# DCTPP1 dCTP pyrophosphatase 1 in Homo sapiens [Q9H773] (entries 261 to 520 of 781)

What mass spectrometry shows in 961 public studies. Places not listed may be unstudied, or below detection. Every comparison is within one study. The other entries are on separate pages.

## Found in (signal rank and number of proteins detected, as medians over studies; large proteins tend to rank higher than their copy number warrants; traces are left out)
- SW620 cells  #1600 of 5000 (6 studies, 760 to 3900)
- IMR-32 cells  #1300 of 3200 (1 study)
- 786-O cells  #1000 of 1900 (2 studies, 960 to 1100)
- bronchial epithelial cells (Homo sapiens with Severe acute respiratory syndrome coronavirus 2)  #1700 of 5400 (1 study)
- lymphoblastoid cells  #1400 of 3600 (2 studies, 1200 to 1600)
- gastric cancer cell lines  #2000 of 7500 (1 study)
- AMO-1 cells  #1500 of 3900 (2 studies, 1200 to 1800)
- bronchial epithelial cells  #1700 of 5500 (1 study)
- H292 cells  #960 of 1700 (1 study)
- keratinocytes  #1500 of 4200 (5 studies, 1200 to 1800)
- SW1990 cells  #2000 of 7000 (1 study)
- KBM-7 cells  #2000 of 7500 (1 study)
- U-87 MG cells  #2000 of 7400 (3 studies, 1200 to 3800)
- KM12 cells  #1900 of 6700 (1 study)
- ECRF24 cells  #1400 of 3300 (1 study)
- SaOS-2 cells  #1800 of 5400 (2 studies, 1200 to 2200)
- HUVEC  #2200 of 8500 (3 studies, 2000 to 2200)
- WaGa cells (Homo sapiens with Merkel cell polyomavirus)  #1500 of 4200 (1 study)
- medulloblastoma tumor  #2200 of 8300 (1 study)
- bronchial epithelial cells (Homo sapiens with Severe acute respiratory syndrome-related coronavirus)  #1800 of 5400 (1 study)
- kidney endothelial cells  #2200 of 8500 (1 study)
- patient-derived glioblastoma cells  #1500 of 4100 (1 study)
- LM3 cells  #1800 of 5300 (1 study)
- Capan-2 cells  #1400 of 3600 (2 studies, 1200 to 1700)
- Caco-2 cells  #1600 of 4500 (5 studies, 950 to 4500)
- neural stem cell spheroids  #1300 of 2600 (1 study)
- Ewing sarcoma xenograft tumors (Homo sapiens with Mus musculus)  #1800 of 5600 (1 study)
- BLM cells  #2200 of 7700 (1 study)
- Panc 10.05 cells  #1800 of 5500 (1 study)
- HGEK-16 gingival keratinocytes (Homo sapiens with Aggregatibacter actinomycetemcomitans)  #1400 of 3300 (1 study)
- AsPC-1 cells  #1600 of 4000 (3 studies, 1300 to 2000)
- 2102Ep cells  #1400 of 3200 (1 study)
- cardiac endothelial cells  #2300 of 8400 (1 study)
- SUIT-2 cells  #1100 of 2100 (1 study)
- colon  #1700 of 4400 (6 studies, 1100 to 2500)
- liver endothelial cells  #2300 of 8400 (1 study)
- BT-474 cells  #1900 of 5800 (4 studies, 1200 to 3100)
- melanoma cells  #2000 of 6100 (2 studies, 980 to 3000)
- OV231 cells  #2100 of 7200 (1 study)
- HCCLM3 cells  #1900 of 5800 (1 study)
- SK-MEL-147 cells  #2300 of 8000 (1 study)
- tumor pericytes  #1900 of 5600 (1 study)
- U1 cells (Homo sapiens with Human immunodeficiency virus 1)  #2000 of 6400 (1 study)
- lentoid bodies  #2400 of 8700 (1 study)
- tear fluid  #1300 of 2700 (2 studies, 1000 to 1600)
- AC16 cells  #2000 of 6500 (2 studies, 1800 to 2300)
- GSC456 glioblastoma stem cells  #2100 of 7000 (1 study)
- OECM-1 cells  #2100 of 6700 (1 study)
- GAMG cells  #2100 of 7000 (2 studies, 1500 to 2800)
- NCI-H660 cells  #2500 of 9500 (1 study)
- BT40 cells  #1800 of 4600 (1 study)
- neurons  #2000 of 5800 (1 study)
- HFF-1 cells  #2100 of 6500 (2 studies, 1700 to 2500)
- cortical organoids  #1900 of 5400 (2 studies, 1500 to 2400)
- HepAD38 cells  #1700 of 4400 (1 study)
- JHOC-5 cells  #2200 of 6900 (2 studies, 1500 to 2900)
- A375 cells  #2000 of 6000 (12 studies, middle half 1500 to 2400)
- neuroblastoma cells  #1600 of 3800 (1 study)
- JJN-3 cells  #2400 of 8400 (1 study)
- glioma stem cells  #2500 of 8500 (2 studies, 2100 to 2800)
- Huh7 cells  #2300 of 7400 (9 studies, middle half 2000 to 3800)
- H4 neuroglioma cells  #1600 of 3500 (1 study)
- RPE1 cells  #1800 of 4600 (3 studies, 1700 to 3000)
- activated CD4+ T cells  #1600 of 3400 (1 study)
- blood outgrowth endothelial cells  #2500 of 8300 (1 study)
- vertebra  #2100 of 5700 (1 study)
- 293T cells  #2000 of 5400 (2 studies, 770 to 3200)
- melanoma tumor  #1400 of 2700 (1 study)
- aortic smooth muscle cells  #2000 of 5300 (1 study)
- PNT1A cells  #2000 of 5300 (1 study)
- brain microvascular endothelial cells  #1900 of 4900 (5 studies, 1700 to 2000)
- skeletal muscle  #1500 of 2900 (6 studies, 1000 to 2300)
- thymus  #1500 of 3100 (1 study)
- A549 cells (Homo sapiens with Severe acute respiratory syndrome coronavirus 2)  #1800 of 4100 (4 studies, 630 to 1900)
- U2OS cells  #2300 of 6500 (14 studies, middle half 1500 to 2600)
- monocytes  #1600 of 3400 (2 studies, 1200 to 2000)
- RERF-LC-KJ cells  #1600 of 3300 (1 study)
- 451Lu cells  #1800 of 4000 (1 study)
- CD4+ T cells  #2500 of 7700 (2 studies, 1400 to 3500)
- MEL202 R625G-DEG cells  #2500 of 7900 (1 study)
- OKF6/TERT1 cells  #1800 of 4100 (1 study)
- intrahepatic cholangiocarcinoma cell lines  #1400 of 2700 (1 study)
- tonsil  #2000 of 5000 (1 study)
- LS174T cells  #1700 of 3500 (1 study)
- HEL92.1.7 cells  #2200 of 5800 (1 study)
- SK-OV-3 cells  #1800 of 3900 (3 studies, 580 to 2300)
- THP-1 cells  #2000 of 4800 (17 studies, middle half 1400 to 2400)
- AGS cells  #2100 of 5300 (3 studies, 770 to 2200)
- WM239A cells  #2400 of 7200 (1 study)
- SCC61 cells  #1600 of 3300 (1 study)
- LNCaP AI cells  #2300 of 6700 (1 study)
- LS180 cells  #3000 of 11000 (1 study)
- Flp-In T-REx 293 cells  #2600 of 8300 (1 study)
- SeAx cells  #1700 of 3500 (1 study)
- coronary artery endothelial cells  #1800 of 3900 (2 studies)
- skeletal muscle fibers  #1500 of 2700 (2 studies, 1200 to 1800)
- HPNE cells  #2000 of 4900 (1 study)
- A549 cells (Homo sapiens with Human adenovirus C serotype 5)  #2200 of 5600 (1 study)
- Hs 766T cells  #1400 of 2400 (2 studies, 1200 to 1600)
- vertebra bone marrow  #2200 of 5400 (1 study)
- MO3.13 cells  #1300 of 2000 (3 studies, 39 to 1300)
- iPSC-derived dopaminergic neurons  #2700 of 8800 (1 study)
- BxPC-3 cells  #1700 of 3400 (2 studies)
- A673 cells  #2300 of 5900 (2 studies, 1700 to 2800)
- iPSC-derived neurons  #2200 of 5600 (2 studies, 1700 to 2700)
- acute myeloid leukemia cells  #1900 of 4300 (1 study)
- AML blasts  #2100 of 5000 (1 study)
- MDA-MB-231 cells  #2000 of 4400 (22 studies, middle half 1600 to 3000)
- hTERT RPE-1 cells  #2500 of 7100 (3 studies, 720 to 3500)
- intestinal organoid monolayers (Homo sapiens with microbial community)  #2400 of 6300 (1 study)
- cancer cell lines  #2500 of 6900 (2 studies, 2200 to 2800)
- pelvis  #2200 of 5400 (1 study)
- Calu-3 cells  #2600 of 7400 (2 studies, 780 to 4500)
- OVCAR-3 cells  #2800 of 8700 (2 studies, 2100 to 3600)
- diffuse intrinsic pontine glioma cells  #1600 of 2600 (1 study)
- hepatic progenitor cells  #1800 of 3400 (1 study)
- MDA-MB-468 cells  #2300 of 5600 (5 studies, 1400 to 3100)
- hepatocyte-like cells  #1800 of 3300 (1 study)
- skull bone marrow  #2000 of 4300 (1 study)
- imBMEP-A cells  #1800 of 3500 (1 study)
- iPSC-derived cardiomyocytes  #2500 of 6200 (5 studies, 720 to 3600)
- SK-N-SH cells (Homo sapiens with West Nile virus)  #1800 of 3200 (1 study)
- Kasumi-1 cells  #2100 of 4500 (3 studies, 1800 to 2500)
- THP-1 cells (Homo sapiens with Semliki Forest virus)  #2200 of 4900 (1 study)
- RD cells  #2800 of 7700 (2 studies, 2200 to 3400)
- OCI-AML3 cells  #2100 of 4300 (3 studies, 1900 to 2700)
- LPS141 cells  #2600 of 6600 (1 study)
- SK-N-SH cells (Homo sapiens with Japanese encephalitis virus)  #1800 of 3200 (1 study)
- Caco-2 cells (Homo sapiens with Severe acute respiratory syndrome coronavirus 2)  #2200 of 5100 (4 studies, 1300 to 4400)
- LX-2 cells  #2700 of 7300 (2 studies, 1200 to 4200)
- HPAF-II cells  #2000 of 3800 (2 studies, 1700 to 2200)
- peripheral blood mononuclear cells  #2400 of 5900 (3 studies, 2200 to 3900)
- glioblastoma cells  #2600 of 6800 (4 studies, 1400 to 3300)
- RC-K8 cells  #2800 of 7800 (1 study)
- NUGC cells  #1500 of 2200 (1 study)
- KURAMOCHI cells  #2300 of 5100 (1 study)
- skin  #2100 of 4400 (2 studies, 1900 to 2400)
- bone marrow leukemic blasts  #1500 of 2200 (1 study)
- PC-3 and PC-3M cells  #1700 of 2600 (1 study)
- mammary xenograft tumor (Homo sapiens with Mus musculus)  #2900 of 8100 (1 study)
- differentiated neural progenitor cells  #2500 of 5900 (1 study)
- rectal cancer  #2100 of 4000 (1 study)
- GP2d cells  #2600 of 6200 (1 study)
- Calu-3 cells (Homo sapiens with Severe acute respiratory syndrome coronavirus 2)  #2800 of 7400 (3 studies, 790 to 3700)
- VCaP cells  #2600 of 6300 (2 studies, 1400 to 3800)
- skull  #2400 of 5100 (1 study)
- T-ALL cells  #2900 of 7500 (1 study)
- ovarian clear cell carcinoma cells  #2600 of 6100 (1 study)
- stem cell-derived cerebral organoids  #2500 of 5600 (1 study)
- SK-N-SH cells  #1900 of 3300 (1 study)
- CHLA-266 cells  #1700 of 2700 (1 study)
- intestinal epithelial cell monolayers  #2500 of 5500 (1 study)
- iPS cells  #2200 of 4300 (3 studies, 1500 to 2400)
- MDA-MB-231-LM2 cells  #2500 of 5600 (1 study)
- embryonic stem cells  #2900 of 7200 (5 studies, 1000 to 4500)
- liver sinusoidal endothelial cells  #2800 of 6800 (1 study)
- pancreatic stellate cells  #2200 of 4200 (1 study)
- AML cells  #2600 of 5800 (4 studies, 660 to 3000)
- peripheral blood AML blasts  #2500 of 5500 (1 study)
- low-density neutrophils  #1900 of 3200 (1 study)
- BT-549 cells  #2800 of 7000 (3 studies, 250 to 3500)
- peripheral blood leukemia cells  #2600 of 5600 (3 studies, 2500 to 2700)
- OE19 cells  #2000 of 3200 (1 study)
- 143B cells  #2300 of 4500 (1 study)
- Huh-7 Lunet cells  #1800 of 2700 (1 study)
- lung  #3200 of 8800 (3 studies, 1200 to 4500)
- C3A cells  #2000 of 3400 (1 study)
- granulosa cells  #2500 of 5200 (2 studies, 1900 to 3100)
- myocardium  #2700 of 6000 (1 study)
- induced regulatory T cells  #2100 of 3500 (1 study)
- iPSC-derived cardiac cells  #2900 of 6800 (1 study)
- SKOV3-IP1 cells  #2800 of 6300 (1 study)
- pancreas  #2800 of 6300 (2 studies, 1600 to 4000)
- BT-20 cells  #2700 of 6000 (2 studies, 1300 to 4100)
- neutrophils  #1900 of 2900 (3 studies, 1400 to 2400)
- K029A cells  #2900 of 6600 (1 study)
- pancreatic tumor epithelium  #2000 of 3200 (1 study)
- HK-2 cells (Homo sapiens with Severe acute respiratory syndrome coronavirus 2)  #2400 of 4300 (1 study)
- brainstem organoids  #2000 of 3000 (1 study)
- ES-2 cells  #2500 of 4800 (1 study)
- memory T cells  #2700 of 5500 (1 study)
- bone marrow stromal stem cells  #2200 of 3700 (1 study)
- UPMM3 cells  #2100 of 3200 (1 study)
- KMS-34 cells  #2500 of 4700 (1 study)
- VL-17A cells  #2900 of 6100 (1 study)
- left ventricle  #2800 of 5600 (4 studies, 2400 to 4700)
- soleus muscle  #2500 of 4700 (2 studies, 2400 to 2600)
- BJ-5ta cells  #3000 of 6400 (1 study)
- SK-HEP-1 cells  #2200 of 3600 (1 study)
- lung adenocarcinoma cells  #3100 of 7100 (2 studies, 1300 to 5000)
- myotubes  #2600 of 4800 (1 study)
- AC16 cells (Homo sapiens with Severe acute respiratory syndrome coronavirus 2)  #2400 of 4400 (1 study)
- pancreatic islets  #2500 of 4700 (1 study)
- Ewing sarcoma cells  #3200 of 7300 (1 study)
- regulatory T cells  #2100 of 3100 (1 study)
- NCI-H1650 cells  #2200 of 3300 (1 study)
- 293T cells (Homo sapiens with Severe acute respiratory syndrome coronavirus 2)  #3300 of 7600 (1 study)
- UPMM2 cells  #2100 of 3000 (1 study)
- head and neck squamous cell carcinoma tumor  #3600 of 9200 (1 study)
- SNU-423 cells  #3100 of 6600 (1 study)
- low-grade serous ovarian carcinoma cell lines  #2800 of 5500 (1 study)
- H4 cells  #2700 of 5100 (1 study)
- THP-1 macrophages  #2800 of 5500 (6 studies, 1700 to 4100)
- KGN cells  #2500 of 4200 (2 studies, 2300 to 2700)
- lung microvascular endothelial cells  #2600 of 4600 (1 study)
- SK-N-SH cells (Homo sapiens with Severe acute respiratory syndrome coronavirus 2)  #2600 of 4600 (1 study)
- blastocyst  #2900 of 5800 (1 study)
- mesenchymal stem cells  #3200 of 6900 (2 studies, 2800 to 3600)
- endometrium  #2400 of 4000 (1 study)
- SK-MEL-239 cells  #2700 of 4700 (1 study)
- ileum  #2300 of 3500 (1 study)
- 1BR3-hTERT cells  #3400 of 7400 (1 study)
- KYSE-270 cells  #3600 of 8300 (1 study)
- pancreatic neuroendocrine neoplasm  #3300 of 7000 (1 study)
- SiHa cells (Homo sapiens with Human papillomavirus type 16)  #2500 of 3900 (1 study)
- liver  #2900 of 5100 (2 studies, 1900 to 3800)
- iPSC-derived neural cells  #3700 of 8300 (1 study)
- dental pulp stem cells  #2700 of 4400 (1 study)
- naive T cells  #3000 of 5400 (1 study)
- brain organoids (Homo sapiens with Oropouche virus)  #3000 of 5200 (1 study)
- stem cell-derived cardiomyocyte aggregates  #2600 of 4000 (1 study)
- HT-1080 cells  #3700 of 8200 (3 studies, 2800 to 5400)
- OVSAHO cells  #2900 of 5000 (1 study)
- OCI-Ly1 cells  #3700 of 7900 (1 study)
- kidney tubular epithelial cells  #4000 of 9200 (1 study)
- renal proximal tubular epithelial cells (Homo sapiens with BK polyomavirus)  #3600 of 7500 (1 study)
- epidermis of skin equivalent  #2500 of 3700 (1 study)
- embryoid bodies  #3600 of 7200 (1 study)
- Huh7 cells (Homo sapiens with SARS coronavirus)  #3400 of 6500 (1 study)
- NALM-6 cells  #3800 of 8100 (1 study)
- breast  #3400 of 6600 (2 studies, 3000 to 3800)
- CHME3 cells  #2600 of 3800 (1 study)
- esophagus  #3200 of 5900 (2 studies, 3200 to 3300)
- renal proximal tubular epithelial cells  #3700 of 7500 (1 study)
- HK-2 cells  #2900 of 4600 (2 studies, 2800 to 3000)
- CaOV3 cells  #3000 of 5000 (1 study)
- IMR-90 cells  #3700 of 7500 (1 study)
- skin organoid epidermis  #3600 of 7100 (1 study)
- endothelial cells  #2800 of 4300 (1 study)
- bone marrow plasma cells  #2700 of 3900 (1 study)
- lung tumor  #3300 of 5900 (2 studies, 2100 to 4500)
- induced hepatocytes  #3300 of 5900 (1 study)
- kidney  #3500 of 6400 (1 study)
- DAOY cells  #3400 of 5900 (2 studies, 2700 to 4100)
- fibroblasts  #3800 of 7300 (3 studies, 3200 to 4900)
- right atrium  #3200 of 5200 (2 studies, 3000 to 3300)
- iPSC-derived astrocytes (Homo sapiens with JC polyomavirus)  #3800 of 7600 (1 study)
- TT cells  #4000 of 8100 (1 study)
- exocrine pancreas  #3400 of 5800 (2 studies, 3200 to 3500)
- left atrium  #3200 of 5300 (1 study)
- microglia  #3800 of 7200 (1 study)
- monocyte-derived macrophages  #3400 of 5800 (4 studies, 3200 to 4200)
- Huh7 cells (Homo sapiens with Severe acute respiratory syndrome coronavirus 2)  #3500 of 5900 (2 studies, 2500 to 4500)
- UM-UC-3 cells  #3300 of 5200 (1 study)
- Hep3B2.1-7 cells  #3700 of 6600 (1 study)
- HaCaT cells (Homo sapiens with Human alphaherpesvirus 1)  #3700 of 6600 (1 study)
- iPSC-derived macrophages  #4400 of 9100 (1 study)
- heart left ventricle  #3400 of 5500 (3 studies, 1800 to 3700)
- dermal lymphatic endothelial cells  #3200 of 4600 (1 study)
- CD4+CCR6- T cells  #3300 of 5000 (1 study)